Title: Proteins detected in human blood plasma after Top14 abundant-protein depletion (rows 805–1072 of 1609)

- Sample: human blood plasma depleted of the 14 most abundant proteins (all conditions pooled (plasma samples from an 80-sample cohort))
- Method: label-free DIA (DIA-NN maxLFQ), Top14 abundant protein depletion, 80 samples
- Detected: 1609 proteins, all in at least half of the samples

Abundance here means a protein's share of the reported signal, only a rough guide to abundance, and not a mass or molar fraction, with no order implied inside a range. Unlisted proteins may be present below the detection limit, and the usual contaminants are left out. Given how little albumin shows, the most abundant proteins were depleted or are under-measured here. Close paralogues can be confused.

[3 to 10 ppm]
- Low molecular weight phosphotyrosine protein phosphatase (ACP1) [P24666]
- Long-chain-fatty-acid--CoA ligase 1 (ACSL1) [P33121]
- Actin, alpha skeletal muscle (ACTA1) [P68133]
- Alpha-actinin-4 (ACTN4) [O43707]
- Actin-related protein 2 (ACTR2) [P61160]
- Adenosine deaminase (ADA) [P00813]
- All-trans-retinol dehydrogenase [NAD(+)] ADH1B (ADH1B) [P00325]
- Alcohol dehydrogenase class-3 (ADH5) [P11766]
- Agrin (AGRN) [O00468]
- Alpha-hemoglobin-stabilizing protein (AHSP) [Q9NZD4]
- Angiopoietin-related protein 6 (ANGPTL6) [Q8NI99]
- Annexin A5 (ANXA5) [P08758]
- Amyloid beta precursor like protein 1 (APLP1) [P51693]
- Amyloid-beta precursor protein (APP) [P05067]
- ADP-ribosylation factor 3 (ARF3/ARF1) [P61204]
- Actin-related protein 2/3 complex subunit 1B (ARPC1B) [O15143]
- Argininosuccinate lyase (ASL) [P04424]
- Bifunctional purine biosynthesis protein ATIC (ATIC) [P31939]
- V-type proton ATPase subunit S1 (ATP6AP1) [Q15904]
- UDP-GlcNAc:betaGal beta-1,3-N-acetylglucosaminyltransferase 7 (B3GNT7) [Q8NFL0]
- UDP-GlcNAc:betaGal beta-1,3-N-acetylglucosaminyltransferase 8 (B3GNT8) [Q7Z7M8]
- Bone morphogenetic protein 1 (BMP1) [P13497]
- Brother of CDO (BOC) [Q9BWV1]
- Bisphosphoglycerate mutase (BPGM) [P07738]
- Golgi-resident adenosine 3',5'-bisphosphate 3'-phosphatase (BPNT2) [Q9NX62]
- Basigin (BSG) [P35613]
- Complement C1q tumor necrosis factor-related protein 5 (C1QTNF5) [Q9BXJ0]
- Caldesmon (CALD1) [Q05682]
- Calumenin (CALU) [O43852]
- Calnexin (CANX) [P27824]
- Calpain-1 catalytic subunit (CAPN1) [P07384]
- C-C motif chemokine 18 (CCL18) [P55774]
- CD226 antigen (CD226) [Q15762]
- Myeloid cell surface antigen CD33 (CD33) [P20138]
- Membrane cofactor protein (CD46) [P15529]
- Leukocyte surface antigen CD47 (CD47) [Q08722]
- CD48 antigen (CD48) [P09326]
- Cadherin-17 (CDH17) [Q12864]
- Cadherin-6 (CDH6) [P55285]
- Cadherin-related family member 2 (CDHR2) [Q9BYE9]
- Chymotrypsin-like elastase family member 3A (CELA3A) [P09093]
- Cell migration-inducing and hyaluronan-binding protein (CEMIP) [Q8WUJ3]
- Liver carboxylesterase 1 (CES1) [P23141]
- C-type lectin domain family 11 member A (CLEC11A) [Q9Y240]
- Chloride intracellular channel protein 4 (CLIC4) [Q9Y696]
- UMP-CMP kinase (CMPK1) [P30085]
- Cytosolic non-specific dipeptidase (CNDP2) [Q96KP4]
- Collagen alpha-1(XII) chain (COL12A1) [Q99715]
- Collagen alpha-1(XIV) chain (COL14A1) [Q05707]
- Collagen alpha-2(V) chain (COL5A2) [P05997]
- Carboxypeptidase A1 (CPA1) [P15085]
- Carboxypeptidase A4 (CPA4) [Q9UI42]
- Carboxypeptidase M (CPM) [P14384]
- Complement receptor type 1 (CR1) [P17927]
- Protein disulfide isomerase CRELD1 (CRELD1) [Q96HD1]
- Crk-like protein (CRKL) [P46109]
- Chondroitin sulfate proteoglycan 4 (CSPG4) [Q6UVK1]
- Cystatin-S (CST4) [P01036]
- Lysosomal protective protein (CTSA) [P10619]
- Cathepsin F (CTSF) [Q9UBX1]
- Cytochrome c (CYCS) [P99999]
- Cytokine-like protein 1 (CYTL1) [Q9NRR1]
- Drebrin-like protein (DBNL) [Q9UJU6]
- Discoidin, CUB and LCCL domain-containing protein 1 (DCBLD1) [Q8N8Z6]
- Discoidin, CUB and LCCL domain-containing protein 2 (DCBLD2) [Q96PD2]
- Discoidin domain-containing receptor 2 (DDR2) [Q16832]
- Dickkopf-related protein 3 (DKK3) [Q9UBP4]
- Dolichol-phosphate mannosyltransferase subunit 3 (DPM3) [Q9P2X0]
- Dipeptidyl peptidase 2 (DPP7) [Q9UHL4]
- Dermatopontin (DPT) [Q07507]
- Destrin (DSTN) [P60981]
- Enoyl-CoA delta isomerase 1, mitochondrial (ECI1) [P42126]
- Elongation factor 1-alpha 1 (EEF1A1) [P68104]
- Elongation factor 1-gamma (EEF1G) [P26641]
- EH domain-containing protein 3 (EHD3) [Q9NZN3]
- Endonuclease domain-containing 1 protein (ENDOD1) [O94919]
- Ectonucleotide pyrophosphatase/phosphodiesterase family member 1 (ENPP1) [P22413]
- Nucleoside diphosphate phosphatase ENTPD5 (ENTPD5) [O75356]
- Ephrin type-A receptor 4 (EPHA4) [P54764]
- Endothelial cell-selective adhesion molecule (ESAM) [Q96AP7]
- Exocyst complex component 3-like protein 4 (EXOC3L4) [Q17RC7]
- Junctional adhesion molecule A (F11R) [Q9Y624]
- Coagulation factor VIII (F8) [P00451]
- Gastrotropin (FABP6) [P51161]
- FAST kinase domain-containing protein 1, mitochondrial (FASTKD1) [Q53R41]
- Fructose-1,6-bisphosphatase 1 (FBP1) [P09467]
- Farnesyl pyrophosphate synthase (FDPS) [P14324]
- Fibroblast growth factor receptor 4 (FGFR4) [P22455]
- Peptidyl-prolyl cis-trans isomerase FKBP2 (FKBP2) [P26885]
- Fascin (FSCN1) [Q16658]
- Ferritin light chain (FTL) [P02792]
- Glucose-6-phosphate 1-dehydrogenase (G6PD) [P11413]
- Polypeptide N-acetylgalactosaminyltransferase 5 (GALNT5) [Q7Z7M9]
- N-acetylgalactosaminyltransferase 7 (GALNT7) [Q86SF2]
- Neutral alpha-glucosidase AB (GANAB) [Q14697]
- Growth arrest-specific protein 6 (GAS6) [Q14393]
- 1,4-alpha-glucan-branching enzyme (GBE1) [Q04446]
- Glutamate--cysteine ligase catalytic subunit (GCLC) [P48506]
- Gamma-glutamylcyclotransferase (GGCT) [O75223]
- Glutathione hydrolase 1 proenzyme (GGT1) [P19440]
- Glutathione hydrolase 5 proenzyme (GGT5) [P36269]
- Growth hormone receptor (GHR) [P10912]
- GRB10-interacting GYF protein 2 (GIGYF2) [Q6Y7W6]
- Lactoylglutathione lyase (GLO1) [Q04760]
- Glyoxalase domain-containing protein 4 (GLOD4) [Q9HC38]
- Glia maturation factor gamma (GMFG) [O60234]
- Guanine nucleotide-binding protein G(i) subunit alpha-2 (GNAI2) [P04899]
- Guanine nucleotide-binding protein G(I)/G(S)/G(O) subunit gamma-5 (GNG5) [P63218]
- Glypican-1 (GPC1) [P35052]
- Alanine aminotransferase 1 (GPT) [P24298]
- Growth factor receptor-bound protein 2 (GRB2) [P62993]
- Glyoxylate reductase/hydroxypyruvate reductase (GRHPR) [Q9UBQ7]
- Histone H2B type 1-K (H2BC12/H2BC5/H2BC4/…) [O60814]
- Histone H4 (H4C1) [P62805]
- Hemoglobin subunit delta (HBD) [P02042]
- MTRF1L release factor glutamine methyltransferase (HEMK1) [Q9Y5R4]
- HLA class II histocompatibility antigen, DRB1 beta chain (HLA-DRB1) [P01911]
- Hemicentin-2 (HMCN2) [Q8NDA2]
- Heterogeneous nuclear ribonucleoproteins A2/B1 (HNRNPA2B1) [P22626]
- Iduronate 2-sulfatase (IDS) [P22304]
- Immunoglobulin superfamily DCC subclass member 4 (IGDCC4) [Q8TDY8]
- Immunoglobulin heavy variable 2-26 (IGHV2-26) [A0A0B4J1V2]
- Immunoglobulin heavy variable 2-5 (IGHV2-5) [P01817]
- Immunoglobulin heavy variable 2-70D (IGHV2-70D) [A0A0C4DH43]
- Immunoglobulin heavy variable 4-28 (IGHV4-28) [A0A0C4DH34]
- Immunoglobulin heavy variable 5-51 (IGHV5-51) [A0A0C4DH38]
- Immunoglobulin kappa variable 6-21 (IGKV6-21) [A0A0C4DH24]
- Immunoglobulin lambda variable 2-11 (IGLV2-11) [P01706]
- Immunoglobulin lambda variable 3-9 (IGLV3-9) [A0A075B6K5]
- Immunoglobulin lambda variable 4-69 (IGLV4-69) [A0A075B6H9]
- Isochorismatase domain-containing protein 1 (ISOC1) [Q96CN7]
- Integrin alpha-5 (ITGA5) [P08648]
- Integrin alpha-L (ITGAL) [P20701]
- Junctional adhesion molecule-like (JAML) [Q86YT9]
- BTB/POZ domain-containing protein KCTD12 (KCTD12) [Q96CX2]
- Vascular endothelial growth factor receptor 2 (KDR) [P35968]
- Kit ligand (KITLG) [P21583]
- Laminin subunit beta-2 (LAMB2) [P55268]
- Low-density lipoprotein receptor (LDLR) [P01130]
- Leptin receptor (LEPR) [P48357]
- Legumain (LGMN) [Q99538]
- Leukocyte immunoglobulin-like receptor subfamily B member 2 (LILRB2) [Q8N423]
- Leukocyte immunoglobulin-like receptor subfamily B member 5 (LILRB5) [O75023]
- Lipolysis-stimulated lipoprotein receptor (LSR) [Q86X29]
- Lymphocyte antigen 6 complex locus protein G6f (LY6G6F) [Q5SQ64]
- Epididymis-specific alpha-mannosidase (MAN2B2) [Q9Y2E5]
- Microtubule-associated protein RP/EB family member 1 (MAPRE1) [Q15691]
- Microtubule-associated protein RP/EB family member 2 (MAPRE2) [Q15555]
- Myristoylated alanine-rich C-kinase substrate (MARCKS) [P29966]
- NADP-dependent malic enzyme (ME1) [P48163]
- Multiple epidermal growth factor-like domains protein 10 (MEGF10) [Q96KG7]
- Alpha-1,3-mannosyl-glycoprotein 2-beta-N-acetylglucosaminyltransferase (MGAT1) [P26572]
- Macrophage migration inhibitory factor (MIF) [P14174]
- Matrix metalloproteinase-14 (MMP14) [P50281]
- C-type mannose receptor 2 (MRC2) [Q9UBG0]
- Myeloid-derived growth factor (MYDGF) [Q969H8]
- N-acetylglucosamine-1-phosphodiester alpha-N-acetylglucosaminidase (NAGPA) [Q9UK23]
- Nucleosome assembly protein 1-like 1 (NAP1L1) [P55209]
- Nebulin (NEB) [P20929]
- Protein kinase C-binding protein NELL2 (NELL2) [Q99435]
- Nexilin (NEXN) [Q0ZGT2]
- Nidogen-2 (NID2) [Q14112]
- Nucleoside diphosphate kinase 3 (NME3) [Q13232]
- BOS complex subunit NOMO3 (NOMO3/NOMO1/NOMO2) [P69849]
- Neurogenic locus notch homolog protein 1 (NOTCH1) [P46531]
- Neurogenic locus notch homolog protein 2 (NOTCH2) [Q04721]
- NPC intracellular cholesterol transporter 2 (NPC2) [P61916]
- Puromycin-sensitive aminopeptidase (NPEPPS) [P55786]
- Ribosyldihydronicotinamide dehydrogenase [quinone] (NQO2) [P16083]
- NSFL1 cofactor p47 (NSFL1C) [Q9UNZ2]
- NT-3 growth factor receptor (NTRK3) [Q16288]
- ADP-sugar pyrophosphatase (NUDT5) [Q9UKK9]
- Nuclear transport factor 2 (NUTF2) [P61970]
- Olfactomedin-like protein 3 (OLFML3) [Q9NRN5]
- Papilin (PAPLN) [O95428]
- Protocadherin-12 (PCDH12) [Q9NPG4]
- Protocadherin-18 (PCDH18) [Q9HCL0]
- Procollagen C-endopeptidase enhancer 2 (PCOLCE2) [Q9UKZ9]
- Programmed cell death 1 ligand 2 (PDCD1LG2) [Q9BQ51]
- PDZ and LIM domain protein 7 (PDLIM7) [Q9NR12]
- Platelet endothelial aggregation receptor 1 (PEAR1) [Q5VY43]
- Phosphoglycerate mutase 1 (PGAM1) [P18669]
- Peptidoglycan recognition protein 1 (PGLYRP1) [O75594]
- Polymeric immunoglobulin receptor (PIGR) [P01833]
- Plakophilin-1 (PKP1) [Q13835]
- Lysosomal phospholipase A and acyltransferase (PLA2G15) [Q8NCC3]
- 5'-3' exonuclease PLD4 (PLD4) [Q96BZ4]
- Plastin-3 (PLS3) [P13797]
- Pancreatic triacylglycerol lipase (PNLIP) [P16233]
- Serine/threonine-protein phosphatase PP1-alpha catalytic subunit (PPP1CA) [P62136]
- Thioredoxin-dependent peroxide reductase, mitochondrial (PRDX3) [P30048]
- Peroxiredoxin-5, mitochondrial (PRDX5) [P30044]
- Proteasome subunit beta type-3 (PSMB3) [P49720]
- Proteasome subunit beta type-7 (PSMB7) [Q99436]
- Proteasome subunit beta type-8 (PSMB8) [P28062]
- Proteasome subunit beta type-9 (PSMB9) [P28065]
- Receptor-type tyrosine-protein phosphatase kappa (PTPRK) [Q15262]
- Glycogen phosphorylase, liver form (PYGL) [P06737]
- Ras-related protein Rab-1A (RAB1A) [P62820]
- Ras-related protein Rab-7a (RAB7A) [P51149]
- Ras-related C3 botulinum toxin substrate 1 (RAC1) [P63000]
- Repulsive guidance molecule A (RGMA) [Q96B86]
- Roundabout homolog 1 (ROBO1) [Q9Y6N7]
- Ribose-5-phosphate isomerase (RPIA) [P49247]
- Protein S100-A12 (S100A12) [P80511]
- Syndecan-1 (SDC1) [P18827]
- 45 kDa calcium-binding protein (SDF4) [Q9BRK5]
- Protein sidekick-1 (SDK1) [Q7Z5N4]
- E-selectin (SELE) [P16581]
- P-selectin glycoprotein ligand 1 (SELPLG) [Q14242]
- Semaphorin-3F (SEMA3F) [Q13275]
- Semaphorin-3G (SEMA3G) [Q9NS98]
- Semaphorin-4D (SEMA4D) [Q92854]
- Semaphorin-6D (SEMA6D) [Q8NFY4]
- Semaphorin-7A (SEMA7A) [O75326]
- Septin-2 (SEPTIN2) [Q15019]
- Septin-7 (SEPTIN7) [Q16181]
- Plasminogen activator inhibitor 2 (SERPINB2) [P05120]
- Serpin B6 (SERPINB6) [P35237]
- Plasminogen activator inhibitor 1 (SERPINE1) [P05121]
- Glia-derived nexin (SERPINE2) [P07093]
- Histone-lysine N-methyltransferase SETDB1 (SETDB1) [Q15047]
- Pulmonary surfactant-associated protein A2 (SFTPA2/SFTPA1) [Q8IWL1]
- Pulmonary surfactant-associated protein D (SFTPD) [P35247]
- Sonic hedgehog protein (SHH) [Q15465]
- Synaptosomal-associated protein 23 (SNAP23) [O00161]
- Alpha-synuclein (SNCA) [P37840]
- Kunitz-type protease inhibitor 1 (SPINT1) [O43278]
- Spondin-2 (SPON2) [Q9BUD6]
- Sorcin (SRI) [P30626]
- Hsc70-interacting protein (ST13) [P50502]
- Beta-galactoside alpha-2,6-sialyltransferase 1 (ST6GAL1) [P15907]
- Stabilin-1 (STAB1) [Q9NY15]
- Stabilin-2 (STAB2) [Q8WWQ8]
- Stanniocalcin-2 (STC2) [O76061]
- Stress-induced-phosphoprotein 1 (STIP1) [P31948]
- Extracellular sulfatase Sulf-2 (SULF2) [Q8IWU5]
- Small ubiquitin-related modifier 2 (SUMO2) [P61956]
- Transgelin (TAGLN) [Q01995]
- Transcobalamin-2 (TCN2) [P20062]
- Transforming growth factor beta-1 proprotein (TGFB1) [P01137]
- TGF-beta receptor type-2 (TGFBR2) [P37173]
- Transforming growth factor beta receptor type 3 (TGFBR3) [Q03167]
- Triokinase/FMN cyclase (TKFC) [Q3LXA3]
- Tumor necrosis factor receptor superfamily member 21 (TNFRSF21) [O75509]
- Poly [ADP-ribose] polymerase tankyrase-1 (TNKS) [O95271]
- Tryptase beta-2 (TPSB2/TPSAB1) [P20231]
- Translationally-controlled tumor protein (TPT1) [P13693]
- Trehalase (TREH) [O43280]
- Trem-like transcript 1 protein (TREML1) [Q86YW5]
- Tubulin beta-4B chain (TUBB4B) [P68371]
- Thioredoxin domain-containing protein 15 (TXNDC15) [Q96J42]
- Thioredoxin domain-containing protein 17 (TXNDC17) [Q9BRA2]
- Thioredoxin domain-containing protein 5 (TXNDC5) [Q8NBS9]
- Thioredoxin-like protein 1 (TXNL1) [O43396]
- Tyrosine-protein kinase receptor TYRO3 (TYRO3) [Q06418]
- Ubiquitin-conjugating enzyme E2 L3 (UBE2L3) [P68036]
- Ubiquitin-conjugating enzyme E2 variant 1 (UBE2V1) [Q13404]
- UTP--glucose-1-phosphate uridylyltransferase (UGP2) [Q16851]
- Regulator of nonsense transcripts 2 (UPF2) [Q9HAU5]
- Uroporphyrinogen decarboxylase (UROD) [P06132]
- Vasodilator-stimulated phosphoprotein (VASP) [P50552]
- Synaptic vesicle membrane protein VAT-1 homolog (VAT1) [Q99536]
- Transitional endoplasmic reticulum ATPase (VCP) [P55072]
- Protein YIPF3 (YIPF3) [Q9GZM5]
- 14-3-3 protein theta (YWHAQ) [P27348]
- Zymogen granule membrane protein 16 (ZG16) [O60844]
- Pancreatic adenocarcinoma up-regulated factor (ZG16B) [Q96DA0]